# Phosphotyrosine sites in human TMD8 lymphoma cells with wild-type BTK after pirtobrutinib [1-206 of 412]

Pirtobrutinib is a reversible, non-covalent inhibitor of BTK, the kinase that relays B-cell receptor signals in B cells and B-cell lymphomas. TMD8 lymphoma cells expressing wild-type BTK were pretreated for one hour with pirtobrutinib or vehicle. They were then stimulated through surface IgM and treated with pervanadate to block tyrosine phosphatases. Tyrosine-phosphorylated peptides were enriched with an antibody and compared between the two treatments.

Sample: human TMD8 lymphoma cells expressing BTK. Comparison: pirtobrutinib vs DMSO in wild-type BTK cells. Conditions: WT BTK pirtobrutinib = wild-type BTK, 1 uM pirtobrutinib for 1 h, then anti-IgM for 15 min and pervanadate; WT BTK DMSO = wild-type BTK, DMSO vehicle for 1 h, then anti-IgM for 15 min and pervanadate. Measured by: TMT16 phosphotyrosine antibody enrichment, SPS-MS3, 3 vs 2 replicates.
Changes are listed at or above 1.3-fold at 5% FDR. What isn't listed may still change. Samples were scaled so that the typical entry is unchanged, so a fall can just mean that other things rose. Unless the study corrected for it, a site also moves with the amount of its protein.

Of 738 phosphotyrosine sites tested, 214 were higher and 198 lower in “WT BTK pirtobrutinib” than in “WT BTK DMSO”.

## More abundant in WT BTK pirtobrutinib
FES Y513 (Tyrosine-protein kinase Fes/Fps) [P07332]: 4-fold, 3/3 agree; ATIC Y290 (Bifunctional purine biosynthesis protein ATIC) [P31939]: 3.7-fold, 3/3 agree; HSPD1 Y243 (60 kDa heat shock protein, mitochondrial) [P10809]: 3.2-fold, 3/3 agree; HSPA4 Y336 (Heat shock 70 kDa protein 4) [P34932]: 3-fold, 3/3 agree; GSK3A Y279 (Glycogen synthase kinase-3 alpha) [P49840]: 3-fold, 3/3 agree; EEF1A1 Y141 (Elongation factor 1-alpha 1) [P68104]: 3-fold, 3/3 agree; MAPK7 Y221 (Mitogen-activated protein kinase 7) [Q13164]: 3-fold, 3/3 agree; SIRPA Y429 (Tyrosine-protein phosphatase non-receptor type substrate 1) [P78324]: 3-fold, 3/3 agree; ALDOA/ALDOC Y204 (Fructose-bisphosphate aldolase A) [P04075]: 3-fold, 3/3 agree; BLK Y501 (Tyrosine-protein kinase Blk) [P51451]: 3-fold, 3/3 agree; PRP4K Y849 (Serine/threonine-protein kinase PRP4 homolog) [Q13523]: 2.9-fold, 3/3 agree; MAPK14 Y182 (Mitogen-activated protein kinase 14) [Q16539]: 2.9-fold, 3/3 agree; SIGLEC5 Y520 (Sialic acid-binding Ig-like lectin 5) [O15389]: 2.9-fold, 3/3 agree; PEAK1 Y1107 (Inactive tyrosine-protein kinase PEAK1) [Q9H792]: 2.9-fold, 3/3 agree; FGD6 Y760 (FYVE, RhoGEF and PH domain-containing protein 6) [Q6ZV73]: 2.9-fold, 3/3 agree; SIGLEC6 Y446 (Sialic acid-binding Ig-like lectin 6) [O43699]: 2.9-fold, 3/3 agree; CDK2 Y15 (Cyclin-dependent kinase 2) [P24941]: 2.9-fold, 3/3 agree; FCRL2 Y502 (Fc receptor-like protein 2) [Q96LA5]: 2.8-fold, 3/3 agree; SYK Y629 (Tyrosine-protein kinase SYK) [P43405]: 2.8-fold, 3/3 agree; BTLA Y282 (B- and T-lymphocyte attenuator) [Q7Z6A9]: 2.8-fold, 3/3 agree; TYK2 Y1054 (Non-receptor tyrosine-protein kinase TYK2) [P29597]: 2.8-fold, 3/3 agree; FCRL5 Y954 (Fc receptor-like protein 5) [Q96RD9]: 2.8-fold, 3/3 agree; MAPK3 Y204 (Mitogen-activated protein kinase 3) [P27361]: 2.8-fold, 3/3 agree; UPF1 Y488 (Regulator of nonsense transcripts 1) [Q92900]: 2.7-fold, 3/3 agree; FGD6 Y748 (FYVE, RhoGEF and PH domain-containing protein 6) [Q6ZV73]: 2.7-fold, 3/3 agree.
STAM2 Y192 (Signal transducing adapter molecule 2) [O75886]: 2.7-fold, 3/3 agree; INPP5D Y865 (Phosphatidylinositol 3,4,5-trisphosphate 5-phosphatase 1) [Q92835]: 2.7-fold, 3/3 agree; SIGLEC5 Y544 (Sialic acid-binding Ig-like lectin 5) [O15389]: 2.7-fold, 3/3 agree; SIGLEC10 Y691 (Sialic acid-binding Ig-like lectin 10) [Q96LC7]: 2.7-fold, 3/3 agree; PIK3R1 Y467 (Phosphatidylinositol 3-kinase regulatory subunit alpha) [P27986]: 2.7-fold, 3/3 agree; ARHGAP26 Y371 (Rho GTPase-activating protein 26) [Q9UNA1]: 2.7-fold, 3/3 agree; ALDOA Y5 (Fructose-bisphosphate aldolase A) [P04075]: 2.6-fold, 3/3 agree; FCRL5 Y924 (Fc receptor-like protein 5) [Q96RD9]: 2.6-fold, 3/3 agree; HSP90AA1 Y492 (Heat shock protein HSP 90-alpha) [P07900]: 2.6-fold, 3/3 agree; WAS Y291 (Actin nucleation-promoting factor WAS) [P42768]: 2.6-fold, 3/3 agree; JAK2 Y570 (Tyrosine-protein kinase JAK2) [O60674]: 2.6-fold, 3/3 agree; PGK1 Y76 (Phosphoglycerate kinase 1) [P00558]: 2.6-fold, 3/3 agree; DYRK1B Y273 (Dual specificity tyrosine-phosphorylation-regulated kinase 1B) [Q9Y463]: 2.6-fold, 3/3 agree; HSP90AB1 Y485 (Heat shock protein HSP 90-beta) [P08238]: 2.5-fold, 3/3 agree; ARAP2 Y77 (Arf-GAP with Rho-GAP domain, ANK repeat and PH domain-containing protein 2) [Q8WZ64]: 2.5-fold, 3/3 agree; STAM Y198 (Signal transducing adapter molecule 1) [Q92783]: 2.5-fold, 3/3 agree; GAB1 Y659 (GRB2-associated-binding protein 1) [Q13480]: 2.5-fold, 3/3 agree; SYK Y323 (Tyrosine-protein kinase SYK) [P43405]: 2.5-fold, 3/3 agree; PRAG1 Y413 (Inactive tyrosine-protein kinase PRAG1) [Q86YV5]: 2.5-fold, 3/3 agree; GAB1 Y627 (GRB2-associated-binding protein 1) [Q13480]: 2.5-fold, 3/3 agree; SIGLEC10 Y667 (Sialic acid-binding Ig-like lectin 10) [Q96LC7]: 2.4-fold, 3/3 agree; PEAK1 Y387 (Inactive tyrosine-protein kinase PEAK1) [Q9H792]: 2.4-fold, 3/3 agree; ATIC Y104 (Bifunctional purine biosynthesis protein ATIC) [P31939]: 2.4-fold, 3/3 agree; PRKCD Y313 (Protein kinase C delta type) [Q05655]: 2.4-fold, 3/3 agree; RFFL Y34 (E3 ubiquitin-protein ligase rififylin) [Q8WZ73]: 2.4-fold, 3/3 agree.
KIAA1217 Y1194 (Sickle tail protein homolog) [Q5T5P2]: 2.4-fold, 3/3 agree; CENPF Y1848 (Centromere protein F) [P49454]: 2.4-fold, 3/3 agree; CAD Y1890 (Multifunctional protein CAD) [P27708]: 2.4-fold, 3/3 agree; PTPN11 Y580 (Tyrosine-protein phosphatase non-receptor type 11) [Q06124]: 2.3-fold, 3/3 agree; STAT3 Y705 (Signal transducer and activator of transcription 3) [P40763]: 2.3-fold, 3/3 agree; CDK5 Y15 (Cyclin-dependent kinase 5) [Q00535]: 2.3-fold, 3/3 agree; NCK1 Y105 (SH2/SH3 adapter protein NCK1) [P16333]: 2.3-fold, 3/3 agree; PKM Y105 (Pyruvate kinase PKM) [P14618]: 2.3-fold, 3/3 agree; PTPRF Y1621 (Receptor-type tyrosine-protein phosphatase F) [P10586]: 2.3-fold, 3/3 agree; NCK2 Y110 (Cytoplasmic protein NCK2) [O43639]: 2.3-fold, 3/3 agree; KIF16B Y1069 (Kinesin-like protein KIF16B) [Q96L93]: 2.3-fold, 3/3 agree; ARHGAP35 Y1105 (Rho GTPase-activating protein 35) [Q9NRY4]: 2.2-fold, 3/3 agree; LCP1 Y124 (Plastin-2) [P13796]: 2.2-fold, 3/3 agree; CBLB/CBL Y363 (E3 ubiquitin-protein ligase CBL-B) [Q13191]: 2.2-fold, 3/3 agree; GART Y348 (Trifunctional purine biosynthetic protein adenosine-3) [P22102]: 2.2-fold, 3/3 agree; RUBCNL Y274 (Protein associated with UVRAG as autophagy enhancer) [Q9H714]: 2.2-fold, 3/3 agree; STX5 Y265 (Syntaxin-5) [Q13190]: 2.2-fold, 3/3 agree; MAPK9 Y185 (Mitogen-activated protein kinase 9) [P45984]: 2.1-fold, 3/3 agree; SHB Y246 (SH2 domain-containing adapter protein B) [Q15464]: 2.1-fold, 3/3 agree; PLEC Y4393 (Plectin) [Q15149]: 2.1-fold, 3/3 agree; KIF5B Y516 (Kinesin-1 heavy chain) [P33176]: 2.1-fold, 3/3 agree; MAPK13 Y182 (Mitogen-activated protein kinase 13) [O15264]: 2.1-fold, 3/3 agree; PEAK1 Y635 (Inactive tyrosine-protein kinase PEAK1) [Q9H792]: 2.1-fold, 3/3 agree; LARP4 Y68 (La-related protein 4) [Q71RC2]: 2.1-fold, 3/3 agree; PLEKHA7 Y665 (Pleckstrin homology domain-containing family A member 7) [Q6IQ23]: 2.1-fold, 3/3 agree.
LYN Y473 (Tyrosine-protein kinase Lyn) [P07948]: 2.1-fold, 3/3 agree; HSPD1 Y223 (60 kDa heat shock protein, mitochondrial) [P10809]: 2.1-fold, 3/3 agree; NUP160 Y1419 (Nuclear pore complex protein Nup160) [Q12769]: 2-fold, 3/3 agree; PAK1/PAK2 Y474 (Serine/threonine-protein kinase PAK 1) [Q13153]: 2-fold, 3/3 agree; ETS1 Y205 (Protein C-ets-1) [P14921]: 2-fold, 3/3 agree; PTPN11 Y542 (Tyrosine-protein phosphatase non-receptor type 11) [Q06124]: 2-fold, 3/3 agree; ANKS1A Y834 (Ankyrin repeat and SAM domain-containing protein 1A) [Q92625]: 2-fold, 3/3 agree; NUFIP2 Y218 (FMR1-interacting protein NUFIP2) [Q7Z417]: 2-fold, 3/3 agree; SNAP23 Y139 (Synaptosomal-associated protein 23) [O00161]: 2-fold, 3/3 agree; NAE1 Y226 (NEDD8-activating enzyme E1 regulatory subunit) [Q13564]: 2-fold, 3/3 agree; ACTB Y294 (Actin, cytoplasmic 1) [P60709]: 2-fold, 3/3 agree; PAG1 Y227 (Phosphoprotein associated with glycosphingolipid-enriched microdomains 1) [Q9NWQ8]: 2-fold, 3/3 agree; MAP1B Y1972 (Microtubule-associated protein 1B) [P46821]: 2-fold, 3/3 agree; FLII Y946 (Protein flightless-1 homolog) [Q13045]: 2-fold, 3/3 agree; NUFIP2 Y619 (FMR1-interacting protein NUFIP2) [Q7Z417]: 2-fold, 3/3 agree; DENND4C Y1447 (DENN domain-containing protein 4C) [Q5VZ89]: 2-fold, 3/3 agree; TRIP11 Y452 (Thyroid receptor-interacting protein 11) [Q15643]: 2-fold, 3/3 agree; PTPN6 Y536 (Tyrosine-protein phosphatase non-receptor type 6) [P29350]: 1.9-fold, 3/3 agree; MAP4K1 Y28 (Mitogen-activated protein kinase kinase kinase kinase 1) [Q92918]: 1.9-fold, 3/3 agree; PTPN11 Y66 (Tyrosine-protein phosphatase non-receptor type 11) [Q06124]: 1.9-fold, 3/3 agree; CCT5 Y274 (T-complex protein 1 subunit epsilon) [P48643]: 1.9-fold, 3/3 agree; ANKS1A Y455 (Ankyrin repeat and SAM domain-containing protein 1A) [Q92625]: 1.9-fold, 3/3 agree; ARAP2 Y473 (Arf-GAP with Rho-GAP domain, ANK repeat and PH domain-containing protein 2) [Q8WZ64]: 1.9-fold, 3/3 agree; LILRB4 Y360 (Leukocyte immunoglobulin-like receptor subfamily B member 4) [Q8NHJ6]: 1.9-fold, 3/3 agree; HIPK2 Y361 (Homeodomain-interacting protein kinase 2) [Q9H2X6]: 1.9-fold, 3/3 agree.
LCP1 Y276 (Plastin-2) [P13796]: 1.9-fold, 3/3 agree; KIDINS220 Y1572 (Kinase D-interacting substrate of 220 kDa) [Q9ULH0]: 1.9-fold, 3/3 agree; TYK2 Y292 (Non-receptor tyrosine-protein kinase TYK2) [P29597]: 1.9-fold, 3/3 agree.

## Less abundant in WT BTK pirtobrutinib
SUGT1 Y47 (Protein SGT1 homolog) [Q9Y2Z0]: 3.6-fold, 3/3 agree; STIP1 Y383 (Stress-induced-phosphoprotein 1) [P31948]: 3.1-fold, 3/3 agree; VIM Y117 (Vimentin) [P08670]: 2.9-fold, 3/3 agree; CFAP298 Y245 (Cilia- and flagella-associated protein 298) [P57076]: 2.9-fold, 3/3 agree; CLNS1A Y200 (Methylosome subunit pICln) [P54105]: 2.9-fold, 3/3 agree; PIK3C2A Y1200 (Phosphatidylinositol 4-phosphate 3-kinase C2 domain-containing subunit alpha) [O00443]: 2.8-fold, 3/3 agree; GAK Y338 (Cyclin-G-associated kinase) [O14976]: 2.8-fold, 3/3 agree; PDCD5 Y73 (Programmed cell death protein 5) [O14737]: 2.8-fold, 3/3 agree; FAM120A Y898 (Constitutive coactivator of PPAR-gamma-like protein 1) [Q9NZB2]: 2.8-fold, 3/3 agree; EIF4H Y101 (Eukaryotic translation initiation factor 4H) [Q15056]: 2.7-fold, 3/3 agree; CDKN2AIP Y115 (CDKN2A-interacting protein) [Q9NXV6]: 2.6-fold, 3/3 agree; PABPC1 Y400 (Polyadenylate-binding protein 1) [P11940]: 2.6-fold, 3/3 agree; LARP4B Y470 (La-related protein 4B) [Q92615]: 2.6-fold, 3/3 agree; NFX1 Y231 (Transcriptional repressor NF-X1) [Q12986]: 2.5-fold, 3/3 agree; BTK Y334 (Tyrosine-protein kinase BTK) [Q06187]: 2.5-fold, 3/3 agree; POLR2B Y736 (DNA-directed RNA polymerase II subunit RPB2) [P30876]: 2.5-fold, 3/3 agree; ATXN2 Y454 (Ataxin-2) [Q99700]: 2.5-fold, 3/3 agree; KLC2 Y354 (Kinesin light chain 2) [Q9H0B6]: 2.5-fold, 3/3 agree; C9orf78 Y118 (Splicing factor C9orf78) [Q9NZ63]: 2.5-fold, 3/3 agree; TNRC6B Y1134 (Trinucleotide repeat-containing gene 6B protein) [Q9UPQ9]: 2.4-fold, 3/3 agree; TPD52L2 Y106 (Tumor protein D54) [O43399]: 2.4-fold, 3/3 agree; FIP1L1 Y113 (Pre-mRNA 3'-end-processing factor FIP1) [Q6UN15]: 2.4-fold, 3/3 agree; SND1 Y329 (Staphylococcal nuclease domain-containing protein 1) [Q7KZF4]: 2.4-fold, 3/3 agree.
CARHSP1 Y63 (Calcium-regulated heat-stable protein 1) [Q9Y2V2]: 2.4-fold, 3/3 agree; IRF4 Y335 (Interferon regulatory factor 4) [Q15306]: 2.4-fold, 3/3 agree; TGS1 Y39 (Trimethylguanosine synthase) [Q96RS0]: 2.3-fold, 3/3 agree; UBA1 Y55 (Ubiquitin-like modifier-activating enzyme 1) [P22314]: 2.3-fold, 3/3 agree; BCAR1 Y67 (Breast cancer anti-estrogen resistance protein 1) [P56945]: 2.3-fold, 3/3 agree; ATP6V1F Y98 (V-type proton ATPase subunit F) [Q16864]: 2.3-fold, 3/3 agree; SCAI Y82 (Protein SCAI) [Q8N9R8]: 2.3-fold, 3/3 agree; CSTF3 Y708 (Cleavage stimulation factor subunit 3) [Q12996]: 2.3-fold, 3/3 agree; BTK Y344 (Tyrosine-protein kinase BTK) [Q06187]: 2.3-fold, 3/3 agree; SGTA Y127 (Small glutamine-rich tetratricopeptide repeat-containing protein alpha) [O43765]: 2.3-fold, 3/3 agree; SMG7 Y944 (Nonsense-mediated mRNA decay factor SMG7) [Q92540]: 2.3-fold, 3/3 agree; FXR1 Y399 (RNA-binding protein FXR1) [P51114]: 2.3-fold, 3/3 agree; CSTF2 Y115 (Cleavage stimulation factor subunit 2) [P33240]: 2.2-fold, 3/3 agree; RBM27 Y789 (RNA-binding protein 27) [Q9P2N5]: 2.2-fold, 3/3 agree; SNRNP70 Y219 (U1 small nuclear ribonucleoprotein 70 kDa) [P08621]: 2.2-fold, 3/3 agree; ELAVL1 Y200 (ELAV-like protein 1) [Q15717]: 2.2-fold, 3/3 agree; HNRNPA3 Y373 (Heterogeneous nuclear ribonucleoprotein A3) [P51991]: 2.2-fold, 3/3 agree; RIF1 Y2211 (Telomere-associated protein RIF1) [Q5UIP0]: 2.2-fold, 3/3 agree; TUBA1B/TUBA1C Y399 (Tubulin alpha-1B chain) [P68363]: 2.2-fold, 3/3 agree; IRF4 Y325 (Interferon regulatory factor 4) [Q15306]: 2.2-fold, 3/3 agree; BTK Y134 (Tyrosine-protein kinase BTK) [Q06187]: 2.2-fold, 3/3 agree; DUSP3 Y38 (Dual specificity protein phosphatase 3) [P51452]: 2.2-fold, 3/3 agree; DNAJC7 Y327 (DnaJ homolog subfamily C member 7) [Q99615]: 2.2-fold, 3/3 agree.
PSMD9 Y70 (26S proteasome non-ATPase regulatory subunit 9) [O00233]: 2.2-fold, 3/3 agree; HSP90B1 Y652 (Endoplasmin) [P14625]: 2.2-fold, 3/3 agree; DDX17 Y75 (Probable ATP-dependent RNA helicase DDX17) [Q92841]: 2.1-fold, 3/3 agree; IRF4 Y414 (Interferon regulatory factor 4) [Q15306]: 2.1-fold, 3/3 agree; STAU2 Y502 (Double-stranded RNA-binding protein Staufen homolog 2) [Q9NUL3]: 2.1-fold, 3/3 agree; IQCB1 Y493 (IQ calmodulin-binding motif-containing protein 1) [Q15051]: 2.1-fold, 2/2 agree; RBM5 Y791 (RNA-binding protein 5) [P52756]: 2.1-fold, 3/3 agree; TNKS1BP1 Y90 (182 kDa tankyrase-1-binding protein) [Q9C0C2]: 2.1-fold, 3/3 agree; TSC22D1 Y997 (TSC22 domain family protein 1) [Q15714]: 2.1-fold, 3/3 agree; TARS1 Y284 (Threonine--tRNA ligase 1, cytoplasmic) [P26639]: 2.1-fold, 3/3 agree; KIF14 Y255 (Kinesin-like protein KIF14) [Q15058]: 2.1-fold, 3/3 agree; CNN2 Y191 (Calponin-2) [Q99439]: 2.1-fold, 3/3 agree; UPF3B Y442 (Regulator of nonsense transcripts 3B) [Q9BZI7]: 2.1-fold, 3/3 agree; ARID3B Y42 (AT-rich interactive domain-containing protein 3B) [Q8IVW6]: 2.1-fold, 3/3 agree; USP47 Y1363 (Ubiquitin carboxyl-terminal hydrolase 47) [Q96K76]: 2.1-fold, 3/3 agree; AARS1 Y667 (Alanine--tRNA ligase, cytoplasmic) [P49588]: 2.1-fold, 3/3 agree; TBL1XR1 Y446 (F-box-like/WD repeat-containing protein TBL1XR1) [Q9BZK7]: 2.1-fold, 3/3 agree; HSP90AB1 Y596 (Heat shock protein HSP 90-beta) [P08238]: 2.1-fold, 3/3 agree; SMARCC1 Y352 (SWI/SNF complex subunit SMARCC1) [Q92922]: 2.1-fold, 3/3 agree; AP3D1 Y682 (AP-3 complex subunit delta-1) [O14617]: 2.1-fold, 3/3 agree; CDK4 Y17 (Cyclin-dependent kinase 4) [P11802]: 2-fold, 3/3 agree; PLCG2 Y482 (1-phosphatidylinositol 4,5-bisphosphate phosphodiesterase gamma-2) [P16885]: 2-fold, 3/3 agree; GRSF1 Y33 (G-rich sequence factor 1) [Q12849]: 2-fold, 3/3 agree.
IDI1 Y173 (Isopentenyl-diphosphate Delta-isomerase 1) [Q13907]: 2-fold, 3/3 agree; PAX5 Y388 (Paired box protein Pax-5) [Q02548]: 2-fold, 3/3 agree; CNN2 Y184 (Calponin-2) [Q99439]: 2-fold, 3/3 agree; PLRG1 Y77 (Pleiotropic regulator 1) [O43660]: 2-fold, 2/2 agree; FAM120A Y1020 (Constitutive coactivator of PPAR-gamma-like protein 1) [Q9NZB2]: 2-fold, 3/3 agree; MOCS3 Y409 (Adenylyltransferase and sulfurtransferase MOCS3) [O95396]: 2-fold, 3/3 agree; TSC1 Y297 (Hamartin) [Q92574]: 2-fold, 3/3 agree; UBXN1 Y242 (UBX domain-containing protein 1) [Q04323]: 2-fold, 3/3 agree; SERBP1 Y207 (SERPINE1 mRNA-binding protein 1) [Q8NC51]: 2-fold, 3/3 agree; CNN2 Y231 (Calponin-2) [Q99439]: 1.9-fold, 3/3 agree; GBF1 Y206 (Golgi-specific brefeldin A-resistance guanine nucleotide exchange factor 1) [Q92538]: 1.9-fold, 3/3 agree; ATF7IP Y898 (Activating transcription factor 7-interacting protein 1) [Q6VMQ6]: 1.9-fold, 3/3 agree; KIAA1217 Y548 (Sickle tail protein homolog) [Q5T5P2]: 1.9-fold, 3/3 agree; TNRC6A Y525 (Trinucleotide repeat-containing gene 6A protein) [Q8NDV7]: 1.9-fold, 3/3 agree; PSMC1 Y439 (26S proteasome regulatory subunit 4) [P62191]: 1.9-fold, 3/3 agree; ANKRD54 Y67 (Ankyrin repeat domain-containing protein 54) [Q6NXT1]: 1.9-fold, 3/3 agree; HSP90AA1 Y604 (Heat shock protein HSP 90-alpha) [P07900]: 1.9-fold, 3/3 agree; BRAT1 Y675 (Integrator complex assembly factor BRAT1) [Q6PJG6]: 1.9-fold, 3/3 agree; TUBA1B/TUBA1C Y103 (Tubulin alpha-1B chain) [P68363]: 1.9-fold, 3/3 agree; NUFIP2 Y197 (FMR1-interacting protein NUFIP2) [Q7Z417]: 1.9-fold, 3/3 agree; OTUD6B Y272 (Deubiquitinase OTUD6B) [Q8N6M0]: 1.9-fold, 3/3 agree; N4BP1 Y415 (NEDD4-binding protein 1) [O75113]: 1.9-fold, 3/3 agree; CALM3 Y100 (Calmodulin-3) [P0DP25]: 1.9-fold, 3/3 agree.
RPS2 Y266 (Small ribosomal subunit protein uS5) [P15880]: 1.9-fold, 3/3 agree; PRRC2C Y26 (Protein PRRC2C) [Q9Y520]: 1.9-fold, 3/3 agree; KIF3B Y738 (Kinesin-like protein KIF3B) [O15066]: 1.9-fold, 3/3 agree; SUGT1 Y95 (Protein SGT1 homolog) [Q9Y2Z0]: 1.8-fold, 3/3 agree; SFPQ Y624 (Splicing factor, proline- and glutamine-rich) [P23246]: 1.8-fold, 3/3 agree; CEP350 Y1076 (Centrosome-associated protein 350) [Q5VT06]: 1.8-fold, 3/3 agree; RAN Y39 (GTP-binding nuclear protein Ran) [P62826]: 1.8-fold, 3/3 agree; HNRNPA1 Y366 (Heterogeneous nuclear ribonucleoprotein A1) [P09651]: 1.8-fold, 3/3 agree; PPP2R5D Y580 (Serine/threonine-protein phosphatase 2A 56 kDa regulatory subunit delta isoform) [Q14738]: 1.8-fold, 3/3 agree; PMVK Y68 (Phosphomevalonate kinase) [Q15126]: 1.8-fold, 3/3 agree; CAD Y1794 (Multifunctional protein CAD) [P27708]: 1.8-fold, 2/2 agree.

BTK Y334 and the IRF4 site Y335 are lower with the drug. Sites that rise include the inhibitory receptors SIGLEC5, SIGLEC6, SIGLEC10, FCRL2, FCRL5 and BTLA, along with SYK Y629, BLK Y501 and the activation loops of ERK1 (MAPK3 Y204) and p38 (MAPK14 Y182). Because BTK inhibition can lower overall tyrosine phosphorylation, sites upstream of BTK that hold steady may appear relatively higher.